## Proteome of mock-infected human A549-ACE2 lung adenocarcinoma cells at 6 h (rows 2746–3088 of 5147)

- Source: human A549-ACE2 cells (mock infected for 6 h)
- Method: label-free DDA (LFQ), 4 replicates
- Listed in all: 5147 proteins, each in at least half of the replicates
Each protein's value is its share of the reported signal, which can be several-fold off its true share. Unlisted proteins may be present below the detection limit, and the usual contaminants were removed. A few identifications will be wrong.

2746. NDUFS7, NADH dehydrogenase [ubiquinone] iron-sulfur protein 7, mitochondrial: 20 ppm
2747. CDC27, Cell division cycle protein 27 homolog: 20 ppm
2748. MRPS17, Small ribosomal subunit protein uS17m: 20 ppm
2749. TTC27, Tetratricopeptide repeat protein 27: 20 ppm
2750. EXOC1, Exocyst complex component 1: 20 ppm
2751. MSTO1, Protein misato homolog 1: 20 ppm
2752. MRRF, Ribosome-recycling factor, mitochondrial: 20 ppm
2753. PRKCI, Protein kinase C iota type: 20 ppm
2754. ELP2, Elongator complex protein 2: 20 ppm
2755. TRAFD1, TRAF-type zinc finger domain-containing protein 1: 20 ppm
2756. GUK1, Guanylate kinase: 20 ppm
2757. SSU72, RNA polymerase II subunit A C-terminal domain phosphatase SSU72: 20 ppm
2758. SCPEP1, Retinoid-inducible serine carboxypeptidase: 20 ppm
2759. KIF2C, Kinesin-like protein KIF2C: 20 ppm
2760. ADD3, Gamma-adducin: 20 ppm
2761. RAP2C, Ras-related protein Rap-2c: 20 ppm
2762. CUTC, Copper homeostasis protein cutC homolog: 20 ppm
2763. KNTC1, Kinetochore-associated protein 1: 20 ppm
2764. TMX3, Protein disulfide-isomerase TMX3: 20 ppm
2765. SPTBN2, Spectrin beta chain, non-erythrocytic 2: 20 ppm
2766. RRP9, U3 small nucleolar RNA-interacting protein 2: 20 ppm
2767. FOXK1, Forkhead box protein K1: 20 ppm
2768. ANLN, Anillin: 20 ppm
2769. NT5C3B, 7-methylguanosine phosphate-specific 5'-nucleotidase: 20 ppm
2770. WDR74, WD repeat-containing protein 74: 20 ppm
2771. GGPS1, Geranylgeranyl pyrophosphate synthase: 20 ppm
2772. CHLSN, Protein cholesin: 20 ppm
2773. LGALS3, Galectin-3: 20 ppm
2774. RTCA, RNA 3'-terminal phosphate cyclase: 20 ppm
2775. ZNF24, Zinc finger protein 24: 20 ppm
2776. VAC14, Protein VAC14 homolog: 20 ppm
2777. SLC25A4, ADP/ATP translocase 1: 20 ppm
2778. VPS25, Vacuolar protein-sorting-associated protein 25: 20 ppm
2779. TTK, Dual specificity protein kinase TTK: 20 ppm
2780. NT5C3A, Cytosolic 5'-nucleotidase 3A: 20 ppm
2781. FDFT1, Squalene synthase: 20 ppm
2782. DHX57, Putative ATP-dependent RNA helicase DHX57: 20 ppm
2783. DERA, Deoxyribose-phosphate aldolase: 20 ppm
2784. CDC45, Cell division control protein 45 homolog: 20 ppm
2785. USP11, Ubiquitin carboxyl-terminal hydrolase 11: 20 ppm
2786. RMND5A, E3 ubiquitin-protein transferase RMND5A: 20 ppm
2787. GMPPB, Mannose-1-phosphate guanylyltransferase catalytic subunit beta: 20 ppm
2788. SARS2, Serine--tRNA ligase, mitochondrial: 20 ppm
2789. EIF4E2, Eukaryotic translation initiation factor 4E type 2: 20 ppm
2790. MACROD1, ADP-ribose glycohydrolase MACROD1: 20 ppm
2791. HIGD2A, HIG1 domain family member 2A, mitochondrial: 20 ppm
2792. HAUS6, HAUS augmin-like complex subunit 6: 20 ppm
2793. ELOA, Elongin-A: 19 ppm
2794. MRPL47, Large ribosomal subunit protein uL29m: 19 ppm
2795. TNPO2, Transportin-2: 19 ppm
2796. SFSWAP, Splicing factor, suppressor of white-apricot homolog: 19 ppm
2797. KGD4, Alpha-ketoglutarate dehydrogenase component 4: 19 ppm
2798. UBE2A, Ubiquitin-conjugating enzyme E2 A: 19 ppm
2799. ARL2, ADP-ribosylation factor-like protein 2: 19 ppm
2800. B4GAT1, Beta-1,4-glucuronyltransferase 1: 19 ppm
2801. NDRG1, Protein NDRG1: 19 ppm
2802. STK24, Serine/threonine-protein kinase 24: 19 ppm
2803. NUP35, Nucleoporin NUP35: 19 ppm
2804. UBR7, Putative E3 ubiquitin-protein ligase UBR7: 19 ppm
2805. METTL3, N(6)-adenosine-methyltransferase catalytic subunit METTL3: 19 ppm
2806. DDX49, Probable ATP-dependent RNA helicase DDX49: 19 ppm
2807. SHPK, Sedoheptulokinase: 19 ppm
2808. NDUFB6, NADH dehydrogenase [ubiquinone] 1 beta subcomplex subunit 6: 19 ppm
2809. NT5DC2, 5'-nucleotidase domain-containing protein 2: 19 ppm
2810. GCA, Grancalcin: 19 ppm
2811. RANBP9, Ran-binding protein 9: 19 ppm
2812. MINPP1, Multiple inositol polyphosphate phosphatase 1: 19 ppm
2813. VMA21, Vacuolar ATPase assembly integral membrane protein VMA21: 19 ppm, seen in 3 of 4
2814. TCEAL4, Transcription elongation factor A protein-like 4: 19 ppm
2815. LPP, Lipoma-preferred partner: 19 ppm
2816. CCDC97, Coiled-coil domain-containing protein 97: 19 ppm
2817. RTF2, Replication termination factor 2: 19 ppm
2818. VPS28, Vacuolar protein sorting-associated protein 28 homolog: 19 ppm, seen in 3 of 4
2819. PRPF38B, Pre-mRNA-splicing factor 38B: 19 ppm
2820. TRRAP, Transformation/transcription domain-associated protein: 19 ppm
2821. TBK1, Serine/threonine-protein kinase TBK1: 19 ppm
2822. TFB2M, Dimethyladenosine transferase 2, mitochondrial: 19 ppm
2823. IMP4, U3 small nucleolar ribonucleoprotein protein IMP4: 19 ppm
2824. STRN4, Striatin-4: 19 ppm
2825. TXNL4A, Thioredoxin-like protein 4A: 19 ppm
2826. LAMTOR4, Ragulator complex protein LAMTOR4: 19 ppm
2827. ABCB7, Iron-sulfur clusters transporter ABCB7, mitochondrial: 19 ppm
2828. GHITM, Growth hormone-inducible transmembrane protein: 19 ppm
2829. PKN1, Serine/threonine-protein kinase N1: 19 ppm
2830. GNA11, Guanine nucleotide-binding protein subunit alpha-11: 19 ppm
2831. STX18, Syntaxin-18: 19 ppm
2832. AMPD2, AMP deaminase 2: 19 ppm
2833. GCSH, Glycine cleavage system H protein, mitochondrial: 19 ppm
2834. RMDN3, Regulator of microtubule dynamics protein 3: 19 ppm
2835. INCENP, Inner centromere protein: 19 ppm
2836. ARPIN, Arpin: 19 ppm
2837. ITGA3, Integrin alpha-3: 19 ppm
2838. DNAJC13, DnaJ homolog subfamily C member 13: 19 ppm
2839. HSD17B11, Estradiol 17-beta-dehydrogenase 11: 19 ppm
2840. PARVB, Beta-parvin: 19 ppm
2841. SCAF11, Protein SCAF11: 19 ppm
2842. RCOR1, REST corepressor 1: 19 ppm
2843. TDP2, Tyrosyl-DNA phosphodiesterase 2: 19 ppm
2844. ARG2, Arginase-2, mitochondrial: 19 ppm
2845. TP53RK, EKC/KEOPS complex subunit TP53RK: 19 ppm
2846. ALDH5A1, Succinate-semialdehyde dehydrogenase, mitochondrial: 19 ppm
2847. ERCC6L, DNA excision repair protein ERCC-6-like: 19 ppm
2848. WRN, Bifunctional 3'-5' exonuclease/ATP-dependent helicase WRN: 19 ppm, seen in 3 of 4
2849. ALDH16A1, Aldehyde dehydrogenase family 16 member A1: 19 ppm
2850. DPM3, Dolichol-phosphate mannosyltransferase subunit 3: 19 ppm
2851. ABHD11, sn-1-specific diacylglycerol lipase ABHD11: 19 ppm
2852. PI4KB, Phosphatidylinositol 4-kinase beta: 18 ppm
2853. INTS13, Integrator complex subunit 13: 18 ppm
2854. RABGGTA, Geranylgeranyl transferase type-2 subunit alpha: 18 ppm
2855. OGFR, Opioid growth factor receptor: 18 ppm
2856. NDUFA7, NADH dehydrogenase [ubiquinone] 1 alpha subcomplex subunit 7: 18 ppm
2857. CHTOP, Chromatin target of PRMT1 protein: 18 ppm
2858. CC2D1A, Coiled-coil and C2 domain-containing protein 1A: 18 ppm
2859. NDUFB3, NADH dehydrogenase [ubiquinone] 1 beta subcomplex subunit 3: 18 ppm
2860. TSPAN6, Tetraspanin-6: 18 ppm
2861. EIF4EBP2, Eukaryotic translation initiation factor 4E-binding protein 2: 18 ppm
2862. ARHGEF7, Rho guanine nucleotide exchange factor 7: 18 ppm
2863. TIMMDC1, Complex I assembly factor TIMMDC1, mitochondrial: 18 ppm
2864. NDUFA12, NADH dehydrogenase [ubiquinone] 1 alpha subcomplex subunit 12: 18 ppm
2865. RNASEH2C, Ribonuclease H2 subunit C: 18 ppm
2866. EIF2B5, Translation initiation factor eIF2B subunit epsilon: 18 ppm
2867. GEMIN2, Gem-associated protein 2: 18 ppm
2868. ATG4B, Cysteine protease ATG4B: 18 ppm
2869. SRBD1, S1 RNA-binding domain-containing protein 1: 18 ppm
2870. ARHGEF2, Rho guanine nucleotide exchange factor 2: 18 ppm
2871. CREBBP, CREB-binding protein: 18 ppm
2872. NCAPG2, Condensin-2 complex subunit G2: 18 ppm
2873. EXOC8, Exocyst complex component 8: 18 ppm
2874. APPL1, DCC-interacting protein 13-alpha: 18 ppm
2875. CHD8, Chromodomain-helicase-DNA-binding protein 8: 18 ppm
2876. ARFGAP2, ADP-ribosylation factor GTPase-activating protein 2: 18 ppm
2877. SLX9, Ribosome biogenesis protein SLX9 homolog: 18 ppm
2878. NAF1, H/ACA ribonucleoprotein complex non-core subunit NAF1: 18 ppm
2879. ATP6AP1, V-type proton ATPase subunit S1: 18 ppm
2880. APOO, MICOS complex subunit MIC26: 18 ppm
2881. PAK1IP1, p21-activated protein kinase-interacting protein 1: 18 ppm
2882. IQGAP2, Ras GTPase-activating-like protein IQGAP2: 18 ppm
2883. NCAPD3, Condensin-2 complex subunit D3: 18 ppm
2884. NECAP2, Adaptin ear-binding coat-associated protein 2: 18 ppm
2885. RABEP1, Rab GTPase-binding effector protein 1: 18 ppm
2886. JAGN1, Protein jagunal homolog 1: 18 ppm
2887. RNF214, RING finger protein 214: 18 ppm
2888. AK3, GTP:AMP phosphotransferase AK3, mitochondrial: 18 ppm
2889. MRPS30, Large ribosomal subunit protein mL65: 18 ppm
2890. PHIP, PH-interacting protein: 18 ppm
2891. MRPL48, Large ribosomal subunit protein mL48: 18 ppm
2892. PTPN23, Tyrosine-protein phosphatase non-receptor type 23: 18 ppm
2893. SLC39A14, Metal cation symporter ZIP14: 18 ppm
2894. SH3GLB2, Endophilin-B2: 18 ppm
2895. ZNF703, Zinc finger protein 703: 18 ppm
2896. BRK1, Protein BRICK1: 18 ppm
2897. RMDN1, Regulator of microtubule dynamics protein 1: 18 ppm
2898. FKBP15, FK506-binding protein 15: 18 ppm
2899. ARMCX3, Armadillo repeat-containing X-linked protein 3: 18 ppm
2900. SYNGR2, Synaptogyrin-2: 18 ppm
2901. DIDO1, Death-inducer obliterator 1: 18 ppm
2902. ERAL1, GTPase Era, mitochondrial: 18 ppm
2903. GTF3C3, General transcription factor 3C polypeptide 3: 18 ppm
2904. CHAF1B, Chromatin assembly factor 1 subunit B: 18 ppm
2905. SLC27A4, Long-chain fatty acid transport protein 4: 18 ppm
2906. NDUFS5, NADH dehydrogenase [ubiquinone] iron-sulfur protein 5: 18 ppm
2907. MPHOSPH8, M-phase phosphoprotein 8: 18 ppm
2908. POLE4, DNA polymerase epsilon subunit 4: 17 ppm
2909. UNC119B, Protein unc-119 homolog B: 17 ppm
2910. MAX, Protein max: 17 ppm
2911. PPP1R14B, Protein phosphatase 1 regulatory subunit 14B: 17 ppm
2912. SPECC1L, Cytospin-A: 17 ppm
2913. CUSTOS, Protein CUSTOS: 17 ppm
2914. EEFSEC, Selenocysteine-specific elongation factor: 17 ppm
2915. MEMO1, Protein MEMO1: 17 ppm
2916. HS1BP3, HCLS1-binding protein 3: 17 ppm
2917. TRNT1, CCA tRNA nucleotidyltransferase 1, mitochondrial: 17 ppm
2918. NUDT2, Bis(5'-nucleosyl)-tetraphosphatase [asymmetrical]: 17 ppm
2919. TSR2, Pre-rRNA-processing protein TSR2 homolog: 17 ppm
2920. HDHD2, Haloacid dehalogenase-like hydrolase domain-containing protein 2: 17 ppm
2921. PRC1, Protein regulator of cytokinesis 1: 17 ppm
2922. SCYL2, SCY1-like protein 2: 17 ppm
2923. MED1, Mediator of RNA polymerase II transcription subunit 1: 17 ppm
2924. LLPH, Protein LLP homolog: 17 ppm
2925. DEGS1, Sphingolipid delta(4)-desaturase DES1: 17 ppm
2926. ABCC1, Multidrug resistance-associated protein 1: 17 ppm
2927. PRKAA1, 5'-AMP-activated protein kinase catalytic subunit alpha-1: 17 ppm
2928. MT-ATP6, ATP synthase F(0) complex subunit a: 17 ppm
2929. DYNC2H1, Cytoplasmic dynein 2 heavy chain 1: 17 ppm
2930. POGLUT3, Protein O-glucosyltransferase 3: 17 ppm
2931. QDPR, Dihydropteridine reductase: 17 ppm
2932. RBM19, Probable RNA-binding protein 19: 17 ppm
2933. MID1, E3 ubiquitin-protein ligase Midline-1: 17 ppm
2934. SRA1, Steroid receptor RNA activator 1: 17 ppm
2935. BRAT1, Integrator complex assembly factor BRAT1: 17 ppm
2936. MAIP1, m-AAA protease-interacting protein 1, mitochondrial: 17 ppm, seen in 3 of 4
2937. SENP3, Sentrin-specific protease 3: 17 ppm
2938. UPF2, Regulator of nonsense transcripts 2: 17 ppm
2939. HAUS1, HAUS augmin-like complex subunit 1: 17 ppm
2940. DBT, Lipoamide acyltransferase component of branched-chain alpha-keto acid dehydrogenase complex, mitochondrial: 17 ppm
2941. TOX4, TOX high mobility group box family member 4: 17 ppm
2942. OSBPL9, Oxysterol-binding protein-related protein 9: 17 ppm
2943. TLE4, Transducin-like enhancer protein 4: 17 ppm
2944. MRPS24, Small ribosomal subunit protein uS3m: 17 ppm
2945. PIK3R4, Phosphoinositide 3-kinase regulatory subunit 4: 17 ppm
2946. TMSB15B/TMSB15A, Thymosin beta-15B: 17 ppm
2947. DNPEP, Aspartyl aminopeptidase: 17 ppm
2948. YRDC, Threonylcarbamoyl-AMP synthase: 17 ppm
2949. YTHDC1, YTH domain-containing protein 1: 17 ppm
2950. NDUFB4, NADH dehydrogenase [ubiquinone] 1 beta subcomplex subunit 4: 17 ppm
2951. DMAP1, DNA methyltransferase 1-associated protein 1: 17 ppm
2952. SLC33A1, Acetyl-coenzyme A transporter 1: 17 ppm, seen in 3 of 4
2953. MRPS10, Small ribosomal subunit protein uS10m: 17 ppm
2954. MGST1, Microsomal glutathione S-transferase 1: 17 ppm
2955. NBDY, Negative regulator of P-body association: 17 ppm, seen in 3 of 4
2956. TJP2, Tight junction protein 2: 17 ppm
2957. UBE4A, Ubiquitin conjugation factor E4 A: 17 ppm
2958. MKLN1, Muskelin: 17 ppm
2959. SCML2, Sex comb on midleg-like protein 2: 17 ppm
2960. DPF2, Zinc finger protein ubi-d4: 17 ppm
2961. RBM6, RNA-binding protein 6: 17 ppm
2962. ZNHIT6, Box C/D snoRNA protein 1: 17 ppm
2963. EFL1, Elongation factor-like GTPase 1: 17 ppm
2964. KIF1A, Kinesin-like protein KIF1A: 17 ppm
2965. SSR3, Translocon-associated protein subunit gamma: 17 ppm, seen in 3 of 4
2966. CMAS, N-acylneuraminate cytidylyltransferase: 17 ppm
2967. MAGT1, Dolichyl-diphosphooligosaccharide--protein glycosyltransferase subunit MAGT1: 16 ppm
2968. WARS2, Tryptophan--tRNA ligase, mitochondrial: 16 ppm
2969. UBE2G2, Ubiquitin-conjugating enzyme E2 G2: 16 ppm
2970. WASHC5, WASH complex subunit 5: 16 ppm
2971. MIEN1, Migration and invasion enhancer 1: 16 ppm
2972. SMAP1, Stromal membrane-associated protein 1: 16 ppm
2973. CEP55, Centrosomal protein of 55 kDa: 16 ppm
2974. BCL2L13, Bcl-2-like protein 13: 16 ppm
2975. DUS3L, tRNA-dihydrouridine(47) synthase [NAD(P)(+)]-like: 16 ppm
2976. PPP6R1, Serine/threonine-protein phosphatase 6 regulatory subunit 1: 16 ppm
2977. SEPTIN6, Septin-6: 16 ppm
2978. UBE4B, Ubiquitin conjugation factor E4 B: 16 ppm
2979. ZNF503, Zinc finger protein 503: 16 ppm
2980. PAPSS2, Bifunctional 3'-phosphoadenosine 5'-phosphosulfate synthase 2: 16 ppm
2981. TMEM263, Transmembrane protein 263: 16 ppm
2982. FASTKD2, FAST kinase domain-containing protein 2, mitochondrial: 16 ppm
2983. UBE3A, Ubiquitin-protein ligase E3A: 16 ppm
2984. OXCT1, Succinyl-CoA:3-ketoacid coenzyme A transferase 1, mitochondrial: 16 ppm
2985. ANAPC1, Anaphase-promoting complex subunit 1: 16 ppm
2986. TIMM23/TIMM23B, Mitochondrial import inner membrane translocase subunit Tim23: 16 ppm
2987. LAGE3, EKC/KEOPS complex subunit LAGE3: 16 ppm
2988. PSME4, Proteasome activator complex subunit 4: 16 ppm
2989. EXOSC1, Exosome complex component CSL4: 16 ppm
2990. FADS2, Acyl-CoA 6-desaturase: 16 ppm
2991. ROMO1, Reactive oxygen species modulator 1: 16 ppm
2992. CHCHD4, Mitochondrial intermembrane space import and assembly protein 40: 16 ppm
2993. CNOT11, CCR4-NOT transcription complex subunit 11: 16 ppm
2994. GNG12, Guanine nucleotide-binding protein G(I)/G(S)/G(O) subunit gamma-12: 16 ppm
2995. DHRS4/DHRS4L2, Dehydrogenase/reductase SDR family member 4: 16 ppm
2996. P4HA2, Prolyl 4-hydroxylase subunit alpha-2: 16 ppm
2997. ORC3, Origin recognition complex subunit 3: 16 ppm, seen in 3 of 4
2998. SSNA1, Microtubule nucleation factor SSNA1: 16 ppm
2999. SPDL1, Protein Spindly: 16 ppm
3000. KCTD15, BTB/POZ domain-containing protein KCTD15: 16 ppm
3001. MICOS13, MICOS complex subunit MIC13: 16 ppm
3002. VPS26B, Vacuolar protein sorting-associated protein 26B: 16 ppm
3003. NPC2, NPC intracellular cholesterol transporter 2: 16 ppm
3004. POP7, Ribonuclease P protein subunit p20: 16 ppm
3005. TP53I3, Quinone oxidoreductase PIG3: 16 ppm
3006. KIN, DNA/RNA-binding protein KIN17: 16 ppm
3007. GOLM1, Golgi membrane protein 1: 16 ppm
3008. WDR70, WD repeat-containing protein 70: 16 ppm
3009. MECP2, Methyl-CpG-binding protein 2: 16 ppm
3010. TRIM16, Tripartite motif-containing protein 16: 16 ppm
3011. REXO4, RNA exonuclease 4: 16 ppm
3012. SLC38A2, Sodium-coupled neutral amino acid symporter 2: 16 ppm
3013. NUB1, NEDD8 ultimate buster 1: 16 ppm
3014. PDCD2L, Programmed cell death protein 2-like: 16 ppm
3015. SUZ12, Polycomb protein SUZ12: 16 ppm
3016. MAP4K4, Mitogen-activated protein kinase kinase kinase kinase 4: 16 ppm
3017. MAN2B1, Lysosomal alpha-mannosidase: 16 ppm
3018. ELP3, Elongator complex protein 3: 16 ppm
3019. CTSA, Lysosomal protective protein: 16 ppm
3020. RBM33, RNA-binding protein 33: 16 ppm
3021. DDX55, ATP-dependent RNA helicase DDX55: 16 ppm
3022. HLA-C, HLA class I histocompatibility antigen, C alpha chain: 16 ppm
3023. ACSL4, Long-chain-fatty-acid--CoA ligase 4: 16 ppm
3024. CASP2, Caspase-2: 16 ppm
3025. CASK, Peripheral plasma membrane protein CASK: 16 ppm
3026. MISP, Mitotic interactor and substrate of PLK1: 16 ppm
3027. NBN, Nibrin: 15 ppm
3028. HMGN4, High mobility group nucleosome-binding domain-containing protein 4: 15 ppm
3029. PTK2, Focal adhesion kinase 1: 15 ppm
3030. MRPS14, Small ribosomal subunit protein uS14m: 15 ppm
3031. HIP1R, Huntingtin-interacting protein 1-related protein: 15 ppm
3032. POLD3, DNA polymerase delta subunit 3: 15 ppm
3033. CWC15, Spliceosome-associated protein CWC15 homolog: 15 ppm
3034. CENPM, Centromere protein M: 15 ppm
3035. RPL26L1, Ribosomal protein uL24-like: 15 ppm
3036. TIMM17B, Mitochondrial import inner membrane translocase subunit Tim17-B: 15 ppm
3037. MON2, Protein MON2 homolog: 15 ppm
3038. MYCBP2, E3 ubiquitin-protein ligase MYCBP2: 15 ppm
3039. COQ9, Ubiquinone biosynthesis protein COQ9, mitochondrial: 15 ppm
3040. TP53BP2, Apoptosis-stimulating of p53 protein 2: 15 ppm
3041. RBBP9, Serine hydrolase RBBP9: 15 ppm
3042. PTP4A2/PTP4A1, Protein tyrosine phosphatase type IVA 2: 15 ppm
3043. RPF1, Ribosome production factor 1: 15 ppm
3044. RAB9A, Ras-related protein Rab-9A: 15 ppm
3045. ATXN7L3B, Ataxin-7-like protein 3B: 15 ppm
3046. PPIL2, RING-type E3 ubiquitin-protein ligase PPIL2: 15 ppm
3047. MAP1S, Microtubule-associated protein 1S: 15 ppm
3048. SGPL1, Sphingosine-1-phosphate lyase 1: 15 ppm
3049. MARK2, Serine/threonine-protein kinase MARK2: 15 ppm
3050. LANCL2, LanC-like protein 2: 15 ppm
3051. RPAP2, Putative RNA polymerase II subunit B1 CTD phosphatase RPAP2: 15 ppm
3052. PSMG4, Proteasome assembly chaperone 4: 15 ppm
3053. NHERF2, Na(+)/H(+) exchange regulatory cofactor NHE-RF2: 15 ppm
3054. EXOC2, Exocyst complex component 2: 15 ppm
3055. ASCC2, Activating signal cointegrator 1 complex subunit 2: 15 ppm
3056. NOM1, Nucleolar MIF4G domain-containing protein 1: 15 ppm
3057. DUS1L, tRNA-dihydrouridine(16/17) synthase [NAD(P)(+)]-like: 15 ppm
3058. TNS3, Tensin-3: 15 ppm
3059. DVL2, Segment polarity protein dishevelled homolog DVL-2: 15 ppm
3060. ERLIN1, Erlin-1: 15 ppm
3061. NAA35, N-alpha-acetyltransferase 35, NatC auxiliary subunit: 15 ppm
3062. ATP13A1, Endoplasmic reticulum transmembrane helix translocase: 15 ppm
3063. FLAD1, FAD synthase: 15 ppm
3064. USP48, Ubiquitin carboxyl-terminal hydrolase 48: 15 ppm, seen in 3 of 4
3065. CD276, CD276 antigen: 15 ppm
3066. OCRL, Inositol polyphosphate 5-phosphatase OCRL: 15 ppm
3067. DPYSL4, Dihydropyrimidinase-related protein 4: 15 ppm
3068. RPP40, Ribonuclease P protein subunit p40: 15 ppm
3069. TRAF2, TNF receptor-associated factor 2: 15 ppm
3070. MPP1, 55 kDa erythrocyte membrane protein: 15 ppm
3071. POLR3E, DNA-directed RNA polymerase III subunit RPC5: 15 ppm
3072. OSBPL8, Oxysterol-binding protein-related protein 8: 15 ppm
3073. MRPL57, Large ribosomal subunit protein mL63: 15 ppm
3074. POLR2D, DNA-directed RNA polymerase II subunit RPB4: 15 ppm
3075. MZT2B, Mitotic-spindle organizing protein 2B: 15 ppm
3076. CMSS1, Protein CMSS1: 15 ppm
3077. LIN28B, Protein lin-28 homolog B: 15 ppm
3078. PHAX, Phosphorylated adapter RNA export protein: 15 ppm
3079. TERF2, Telomeric repeat-binding factor 2: 15 ppm
3080. CA12, Carbonic anhydrase 12: 15 ppm
3081. APP, Amyloid-beta precursor protein: 15 ppm
3082. COMMD2, COMM domain-containing protein 2: 15 ppm
3083. BLOC1S2, Biogenesis of lysosome-related organelles complex 1 subunit 2: 15 ppm
3084. RRAS2, Ras-related protein R-Ras2: 15 ppm
3085. POLR3C, DNA-directed RNA polymerase III subunit RPC3: 15 ppm
3086. WAC, WW domain-containing adapter protein with coiled-coil: 15 ppm
3087. GPT2, Alanine aminotransferase 2: 15 ppm
3088. MCAT, Malonyl-CoA-acyl carrier protein transacylase, mitochondrial: 15 ppm